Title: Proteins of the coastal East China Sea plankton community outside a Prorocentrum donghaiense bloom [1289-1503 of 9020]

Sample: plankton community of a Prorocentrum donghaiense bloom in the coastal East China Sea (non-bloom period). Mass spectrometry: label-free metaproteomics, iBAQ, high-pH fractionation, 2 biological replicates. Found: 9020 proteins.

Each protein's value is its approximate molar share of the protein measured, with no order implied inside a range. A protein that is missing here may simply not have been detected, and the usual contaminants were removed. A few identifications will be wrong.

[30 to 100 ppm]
- CL10082.Contig6_All, 1-317 83 1033 hypothetical protein EMIHUDRAFT_441029 from Emiliania huxleyi
- CL10145.Contig1_All, 1-249 1 747 PREDICTED: vignain-like from Nicotiana sylvestris
- CL11007.Contig2_All, 1-209 41 667 putative plastid light harvesting protein isoform 32 from Aureococcus anophagefferens
- CL11292.Contig2_All, 1-140 3 422 phycoerythrin alpha-subunit 1-3 from Rhodomonas minuta
- CL11368.Contig4_All, 1-145 2 436 light-harvesting protein, partial from Symbiodinium sp. C3
- CL13081.Contig1_All, 1-217 36 686 predicted protein from Hordeum vulgare
- CL13163.Contig1_All, 1-384 76 1227 hypothetical protein PHYSODRAFT_361606 from Phytophthora sojae
- CL13600.Contig7_All, 1-239 75 791 PREDICTED: splicing factor 3B subunit 4-like from Fragaria vesca
- CL1392.Contig6_All, 1-400 71 1270 ATP-dependent 26S proteasome regulatory subunit from Pfiesteria piscicida
- CL13985.Contig2_All, 1-191 336 908 peptidyl-prolyl cis-trans isomerase from Emiliania huxleyi
- CL14483.Contig2_All, 1-239 140 856 hypothetical protein EMIHUDRAFT_441908 from Emiliania huxleyi
- CL15426.Contig1_All, 1-182 161 706 60S ribosomal protein L11 from Zea mays
- CL16447.Contig1_All, 1-181 60 602 hypothetical protein THAOC_06849 from Thalassiosira oceanica
- CL17009.Contig3_All
- CL1701.Contig3_All, 1-200 108 707 hypothetical protein SELMODRAFT_112476, partial from Selaginella moellendorffii
- CL17506.Contig3_All, 1-366 83 1180 ATP synthase from Thalassiosira pseudonana
- CL17651.Contig2_All from Crypthecodinium cohnii
- CL17803.Contig2_All
- CL17973.Contig5_All, 1-140 202 621 selenoprotein from Aureococcus anophagefferens
- CL18526.Contig1_All, 1-107 104 424 G-strand telomere-binding protein from Prorocentrum minimum
- CL18763.Contig2_All, 1-215 105 749 hypothetical protein GUITHDRAFT_66934, partial from Guillardia theta
- CL18798.Contig4_All, 1-483 73 1521 hypothetical protein SELMODRAFT_231153 from Selaginella moellendorffii
- CL20150.Contig3_All, 1-177 116 646 hypothetical protein GUITHDRAFT_98272 from Guillardia theta
- CL20301.Contig1_All, 1-261 26 808 RS4, ribosomal protein 4 from Thalassiosira pseudonana
- CL2037.Contig10_All, 1-424 42 1313 hypothetical protein THAOC_34874 from Thalassiosira oceanica
- CL20725.Contig2_All, 1-388 500 1663 PREDICTED: serine/threonine-protein phosphatase 7-like isoform X1 from Solanum tuberosum
- CL21040.Contig8_All
- CL21717.Contig1_All, 1-288 93 956 esterase from Ectocarpus siliculosus
- CL21830.Contig6_All, 1-626 259 2136 unnamed protein product from Blastocystis hominis
- CL22236.Contig7_All, 1-93 12 290 Sm-D1 protein from Chlamydomonas reinhardtii
- CL2250.Contig2_All, 1-566 18 1715 chaperonin 60, mitochondrial from Ostreococcus lucimarinus
- CL22681.Contig2_All, 1-661 110 2092 hypothetical protein GUITHDRAFT_165730 from Guillardia theta
- CL23413.Contig3_All, 1-464 13 1404 phosphoglycerate kinase, plastid-targeted from Guillardia theta
- CL24243.Contig4_All, 1-466 18 1415 predicted protein from Phaeodactylum tricornutum
- CL2440.Contig1_All, 1-40 3 122 phycoerythrin alpha-subunit 1-2 from Rhodomonas minuta
- CL2575.Contig2_All
- CL25974.Contig8_All
- CL2670.Contig1_All, 1-410 109 1338 hypothetical protein H310_14528 from Aphanomyces invadans
- CL2813.Contig2_All, 1-157 24 494 RL19, ribosomal protein 19 60S large ribosomal subunit from Thalassiosira pseudonana
- CL28457.Contig3_All, 1-197 5 595 light-harvesting protein, partial from Symbiodinium sp. C3
- CL29940.Contig2_All, 1-258 93 866 acetylglutamate kinase from Ectocarpus siliculosus
- CL30170.Contig3_All, 1-175 56 580 predicted protein from Phaeodactylum tricornutum
- CL30497.Contig2_All, 1-238 91 804 hypothetical protein PHAVU_003G264300g from Phaseolus vulgaris
- CL31066.Contig4_All
- CL32112.Contig5_All, 1-306 159 1076 hypothetical protein AURANDRAFT_35830 from Aureococcus anophagefferens
- CL32292.Contig2_All, 1-477 226 1656 DEAD-domain-containing protein from Coccomyxa subellipsoidea
- CL3242.Contig2_All, 1-210 136 765 eukaryotic initiation factor 4E from Pfiesteria piscicida
- CL32891.Contig2_All, 1-681 22 2064 hypothetical protein COCSUDRAFT_39269 from Coccomyxa subellipsoidea
- CL33924.Contig2_All, 1-194 56 637 fucoxanthin chl a/c light-harvesting protein from Thalassiosira pseudonana
- CL34580.Contig2_All, 1-154 53 514 PREDICTED: protein decapping 5-like from Musa acuminata
- CL34837.Contig1_All
- CL3669.Contig19_All, 1-474 183 1604 pyruvate kinase from Dictyopteris undulata
- CL3720.Contig2_All, 1-124 77 448 unknown from Picea sitchensis
- CL37425.Contig2_All, 1-203 43 651 protein fucoxanthin chlorophyll a/c protein from Phaeodactylum tricornutum
- CL37844.Contig4_All, 1-369 78 1184 hypothetical protein GUITHDRAFT_85879 from Guillardia theta
- CL37895.Contig2_All, 1-110 140 469 PREDICTED: mRNA-decapping enzyme-like protein-like from Fragaria vesca
- CL38410.Contig1_All, 1-264 121 912 unknown from Zea mays
- CL39353.Contig2_All, 1-279 79 915 predicted protein from Phaeodactylum tricornutum
- CL39457.Contig1_All, 1-122 128 493 hypothetical protein EMIHUDRAFT_237031 from Emiliania huxleyi
- CL39541.Contig6_All, 1-408 354 1577 chloroplast 1-deoxy-D-xylulose 5-phosphate reductoisomerase precursor from Pyrocystis lunula
- CL39816.Contig1_All, 1-181 79 621 unnamed protein product from Albugo candida
- CL40684.Contig1_All, 1-438 33 1346 putative citrate synthase, mitochondrial from Auxenochlorella protothecoides
- CL41624.Contig2_All, 1-144 90 521 actin depolymerizing factor ADF/cofilin from Emiliania huxleyi
- CL43196.Contig2_All, 1-251 16 768 hypothetical protein EMIHUDRAFT_438265 from Emiliania huxleyi
- CL4366.Contig5_All, 1-227 114 794 PREDICTED: U2 small nuclear ribonucleoprotein B&apos from Nelumbo nucifera
- CL4427.Contig1_All, 1-106 103 420 hypothetical protein EMIHUDRAFT_237031 from Emiliania huxleyi
- CL44280.Contig3_All, 1-201 116 718 Rab18, rab family GTPase from Emiliania huxleyi
- CL4572.Contig6_All, 1-178 168 701 PREDICTED: ras-related protein RABA3 from Solanum lycopersicum
- CL45975.Contig1_All from Ectocarpus siliculosus
- CL4668.Contig8_All, 1-206 154 771 mitochondrial cytochrome c1, partial from Karlodinium veneficum
- CL48914.Contig2_All, 1-988 60 3023 hypothetical protein AURANDRAFT_71481 from Aureococcus anophagefferens
- CL50616.Contig3_All, 1-389 143 1309 hypothetical protein GUITHDRAFT_154060 from Guillardia theta
- CL52434.Contig1_All
- CL57573.Contig2_All, 1-155 152 616 unknown from Symbiodinium sp. C3
- CL57580.Contig3_All, 1-382 52 1197 component of cytosolic 80S ribosome and 60S large subunit from Volvox carteri
- CL582.Contig8_All, 1-393 50 1228 26S protease regulatory subunit 10B from Phytophthora parasitica
- CL59264.Contig2_All, 1-250 72 821 chloroplast light harvesting complex protein from Heterocapsa triquetra
- CL60841.Contig3_All, 1-359 76 1152 peridinin chlorophyll-a binding protein from Symbiodinium sp. CS-156-b1
- CL60856.Contig1_All, 1-200 33 632 RL13A, ribosomal protein 13A 60S large ribosomal subunit from Thalassiosira pseudonana
- CL612.Contig3_All, 1-338 148 1161 Short-chain dehydrogenase/reductase SDR from Ostreococcus tauri
- CL61728.Contig1_All, 1-182 133 678 60S ribosomal protein L6 from Medicago truncatula
- CL62828.Contig2_All from Brassica napus
- CL63142.Contig15_All, 1-643 63 1991 predicted protein, partial from Ostreococcus lucimarinus
- CL63142.Contig20_All
- CL64230.Contig5_All, 1-271 64 876 chloroplast light harvesting complex protein from Heterocapsa triquetra
- CL64449.Contig3_All, 1-256 16 783 hypothetical protein H310_10113 from Aphanomyces invadans
- CL65698.Contig6_All, 1-154 108 569 transcription factor BTF3-like protein from Phytophthora sojae
- CL66330.Contig6_All, 1-236 125 832 PREDICTED: proteasome subunit beta type-4 from Musa acuminata
- CL66638.Contig3_All, 1-263 85 873 60S ribosomal protein L7a from Zea mays
- CL66933.Contig4_All, 1-458 111 1484 hypothetical protein PHYSODRAFT_554034 from Phytophthora sojae
- CL67043.Contig3_All, 1-257 137 907 light harvesting protein from Emiliania huxleyi
- CL67697.Contig3_All, 1-309 3 929 hypothetical protein EMIHUDRAFT_439983 from Emiliania huxleyi
- CL67844.Contig3_All, 1-165 89 583 60S ribosomal protein I21 from Pfiesteria piscicida
- CL6794.Contig4_All, 1-205 18 632 hypothetical protein THAOC_08587 from Thalassiosira oceanica
- CL68465.Contig2_All, 1-113 42 380 RS20, ribosomal protein 20 40S small ribosomal subunit from Thalassiosira pseudonana
- CL68563.Contig17_All, 1-212 67 702 predicted protein from Physcomitrella patens
- CL68709.Contig6_All, 1-425 76 1350 ATP-dependent RNA helicase uap56 from Phytophthora parasitica
- CL8443.Contig2_All, 1-135 135 539 hypothetical protein THAOC_03655 from Thalassiosira oceanica
- CL9092.Contig3_All, 1-194 56 637 chloroplast light harvesting protein isoform 11 from Isochrysis galbana
- CL9450.Contig1_All, 1-224 30 701 predicted protein from Thalassiosira pseudonana
- CL9656.Contig1_All
- PAB4, 1-80 71 310 Polyadenylate-binding protein 4 from Arabidopsis thaliana
- Unigene100169_All, 1-188 100 663 cyclophilin-like protein from Pfiesteria piscicida
- Unigene101825_All
- Unigene102005_All, 1-183 117 665 hypothetical protein VOLCADRAFT_105567 from Volvox carteri
- Unigene103389_All, 1-357 223 1293 violaxanthin de-epoxidase from Nannochloropsis gaditana
- Unigene104632_All, 1-122 316 681 hypothetical protein EMIHUDRAFT_209162 from Emiliania huxleyi
- Unigene105069_All, 1-65 2 196 hypothetical protein AURANDRAFT_66081 from Aureococcus anophagefferens
- Unigene107784_All, 1-150 64 513 PREDICTED: 40S ribosomal protein S13 from Nelumbo nucifera
- Unigene108164_All, 1-287 157 1017 hypothetical protein H632_c1167p0, partial from Helicosporidium sp. ATCC 50920
- Unigene108549_All, 1-350 29 1078 ATP synthase gamma subunit from Emiliania huxleyi
- Unigene109695_All, 1-225 24 698 Ribosomal protein L7, component of cytosolic 80S ribosome and 60S large subunit from Ostreococcus lucimarinus
- Unigene110135_All, 1-331 69 1061 predicted protein from Phaeodactylum tricornutum
- Unigene117096_All, 1-409 113 1339 probable fumerate reductase from Heterocapsa triquetra
- Unigene118289_All, 1-671 24 2036 unnamed protein product from Vitis vinifera
- Unigene119541_All, 1-205 14 628 protein fucoxanthin chlorophyll a/c protein from Phaeodactylum tricornutum
- Unigene124022_All, 1-217 127 777 hypothetical protein from Vaucheria litorea
- Unigene12562_All, 1-116 38 385 acidic ribosomal protein from Triticum aestivum
- Unigene127640_All, 1-201 57 659 predicted protein from Bathycoccus prasinos
- Unigene128279_All
- Unigene137316_All, 1-153 3 461 prohibitin from Galdieria sulphuraria
- Unigene139190_All, 1-187 88 648 ADP-ribosylation factor family from Phytophthora infestans
- Unigene139627_All, 1-164 42 533 predicted protein from Hordeum vulgare
- Unigene139882_All, 1-193 3 581 chloroplast chlorophyll a/c binding precursor protein from Heterosigma akashiwo
- Unigene140305_All, 1-205 427 1041 hypothetical protein SDRG_13252 from Saprolegnia diclina
- Unigene142589_All, 1-189 219 785 hypothetical protein AURANDRAFT_28033 from Aureococcus anophagefferens
- Unigene142712_All, 1-237 153 863 hypothetical protein EMIHUDRAFT_452601 from Emiliania huxleyi
- Unigene145568_All, 1-239 108 824 unnamed protein product from Blastocystis hominis
- Unigene149755_All, 1-93 4 282 hypothetical protein SELMODRAFT_67484, partial from Selaginella moellendorffii
- Unigene149982_All, 1-192 4 579 GTP-binding protein SAR1 from Phytophthora infestans
- Unigene150893_All, 1-338 285 1298 hypothetical protein THAOC_34910 from Thalassiosira oceanica
- Unigene156701_All, 1-460 41 1420 PREDICTED: myosin-9 from Nicotiana tomentosiformis
- Unigene156725_All, 1-834 139 2640 light-harvesting polyprotein precursor from Amphidinium carterae
- Unigene158616_All
- Unigene159124_All, 1-59 3 179 S-adenosyl-L-homocysteine hydrolase from Emiliania huxleyi
- Unigene159424_All, 1-426 186 1463 26S protease regulatory subunit 6A-A from Phytophthora infestans
- Unigene160498_All from Brassica napus
- Unigene16342_All, 1-230 33 722 vacuolar ATP synthase subunit E from Coccomyxa subellipsoidea
- Unigene163637_All_2
- Unigene163945_All, 1-108 59 382 hypothetical protein PRUPE_ppa013637mg from Prunus persica
- Unigene171570_All, 1-69 26 232 mitochondrial ATP synthase F1 epsilon subunit-like protein 2 from Karlodinium veneficum
- Unigene173257_All, 1-238 134 847 G-strand telomere-binding protein from Prorocentrum minimum
- Unigene174645_All
- Unigene176059_All, 1-165 53 547 chloroplast cytochrome c6 from Heterocapsa triquetra
- Unigene1768_All, 1-630 105 1994 alkaline phosphatase from Karenia brevis
- Unigene177529_All, 1-168 263 766 CAMK/CAMKL/AMPK protein kinase from Aphanomyces invadans
- Unigene178967_All, 1-85 204 458 hypothetical protein from Prorocentrum minimum
- Unigene180829_All, 1-187 101 661 splicing factor, arginine/serine-rich 2 (SC-35), isoform CRA_a from Ectocarpus siliculosus
- Unigene182185_All, 1-153 37 495 hypothetical protein EMIHUDRAFT_200966 from Emiliania huxleyi
- Unigene184452_All, 1-185 140 694 hypothetical protein EMIHUDRAFT_414772 from Emiliania huxleyi
- Unigene186325_All, 1-474 57 1478 hypothetical protein THAOC_30825 from Thalassiosira oceanica
- Unigene194588_All, 1-266 2 799 hypothetical protein GUITHDRAFT_156604 from Guillardia theta
- Unigene211018_All, 1-73 6 224 hypothetical protein SELMODRAFT_146823 from Selaginella moellendorffii
- Unigene21167_All, 1-777 142 2472 elongation factor 2 from Amphidinium carterae
- Unigene246745_All
- Unigene25370_All, 1-403 139 1347 argininosuccinate synthase from Emiliania huxleyi
- Unigene25432_All, 1-353 103 1161 hypothetical protein GUITHDRAFT_95407 from Guillardia theta
- Unigene27115_All, 1-234 656 1357 predicted protein from Ostreococcus lucimarinus
- Unigene281587_All
- Unigene281821_All, 1-176 2 529 light-harvesting protein, partial from Symbiodinium sp. C3
- Unigene288643_All, 1-128 3 386 putative plastid light harvesting protein isoform 25 from Aureococcus anophagefferens
- Unigene30602_All, 1-102 9 314 phycoerythrin alpha-subunit 2-1 from Rhodomonas minuta
- Unigene311123_All, 1-102 8 313 unknown from Zea mays
- Unigene33395_All, 1-136 62 469 ribosomal protein L27
- Unigene3880_All, 1-217 319 969 hypothetical protein GUITHDRAFT_99668 from Guillardia theta
- Unigene40010_All, 1-192 85 660 COPII GTPase subunit SAR1 from Phytophthora sojae
- Unigene407267_All
- Unigene41197_All, 1-491 87 1559 hypothetical protein THAOC_32017 from Thalassiosira oceanica
- Unigene4148_All, 1-327 102 1082 hypothetical protein GUITHDRAFT_96197 from Guillardia theta
- Unigene420505_All, 1-148 45 488 predicted protein from Thalassiosira pseudonana
- Unigene433661_All, 1-202 32 637 hypothetical protein THAOC_09684 from Thalassiosira oceanica
- Unigene43901_All, 1-205 17 631 hypothetical protein THAOC_36248 from Thalassiosira oceanica
- Unigene440406_All, 1-248 400 1143 SMC2 (STRUCTURAL MAINTENANCE OF CHROMOSOMES 2) from Ectocarpus siliculosus
- Unigene44635_All, 1-75 88 312 60S acidic ribosomal protein P2 from Karlodinium veneficum
- Unigene446628_All, 1-161 28 510 hypothetical protein THAOC_14731 from Thalassiosira oceanica
- Unigene45569_All
- Unigene462021_All, 1-232 24 719 hypothetical protein PPTG_19149 from Phytophthora parasitica
- Unigene469824_All, 1-188 4 567 ribosomal protein S7 from Amphidinium carterae
- Unigene491551_All
- Unigene50620_All, 1-109 151 477 hypothetical protein GUITHDRAFT_101909 from Guillardia theta
- Unigene521841_All
- Unigene524649_All, 1-105 7 321 60s ribosomal protein l13a from Nannochloropsis gaditana
- Unigene545492_All
- Unigene54766_All
- Unigene56425_All, 1-175 12 536 hypothetical protein EMIHUDRAFT_451669 from Emiliania huxleyi
- Unigene57_All, 1-581 1 1743 light-harvesting polyprotein precursor from Amphidinium carterae
- Unigene59879_All, 1-69 75 281 predicted protein from Micromonas pusilla
- Unigene60345_All, 1-203 281 889 hypothetical protein EMIHUDRAFT_236487 from Emiliania huxleyi
- Unigene6056_All, 1-230 127 816 eukaryotic initiation factor 4E from Pfiesteria piscicida
- Unigene60999_All, 1-206 86 703 conserved unknown protein from Ectocarpus siliculosus
- Unigene61954_All, 1-132 465 860 hypothetical protein SELMODRAFT_230291 from Selaginella moellendorffii
- Unigene62268_All, 1-203 119 727 Rab6 family GTPase putative from Albugo laibachii
- Unigene62861_All, 1-254 276 1037 triose-phosphate isomerase from Emiliania huxleyi
- Unigene63800_All, 1-114 16 357 hypothetical protein H257_10623 from Aphanomyces astaci
- Unigene65655_All, 1-698 37 2130 heat shock protein 90 from Karlodinium veneficum
- Unigene67456_All, 1-126 69 446 predicted protein from Hordeum vulgare
- Unigene6843_All, 1-145 293 727 predicted protein from Thalassiosira pseudonana
- Unigene685642_All, 1-183 13 561 predicted protein from Phaeodactylum tricornutum
- Unigene686882_All, 1-87 108 368 hypothetical protein AURANDRAFT_17649, partial from Aureococcus anophagefferens
- Unigene70474_All, 1-176 41 568 hypothetical protein EMIHUDRAFT_453367 from Emiliania huxleyi
- Unigene72389_All, 1-288 52 915 unnamed protein product from Chondrus crispus
- Unigene72991_All, 1-184 38 589 hypothetical protein EMIHUDRAFT_434382 from Emiliania huxleyi
- Unigene74790_All
- Unigene77239_All, 1-220 111 770 60S ribosomal protein L6 (YL 16 like) from Cyanophora paradoxa
- Unigene82387_All
- Unigene84940_All, 1-265 13 807 ABC transporter, conserved site from Ostreococcus tauri
- Unigene85004_All, 1-165 56 550 Histone deacetylase complex subunit SAP18, putative from Ricinus communis
- Unigene88490_All, 1-491 49 1521 V-type proton ATPase subunit B, isoform from Aphanomyces invadans
- Unigene90620_All, 1-125 24 398 conserved unknown protein from Ectocarpus siliculosus
- Unigene94457_All
- Unigene95465_All, 1-216 1 648 enoyl-reductase from Thalassiosira pseudonana
- Unigene95738_All
- Unigene97699_All, 1-216 73 720 predicted protein from Thalassiosira pseudonana
- Unigene97718_All, 1-49 130 276 conserved hypothetical plastid protein CO065457 from Karenia brevis
- Unigene98076_All, 1-128 204 587 light-harvesting protein, partial from Symbiodinium sp. C3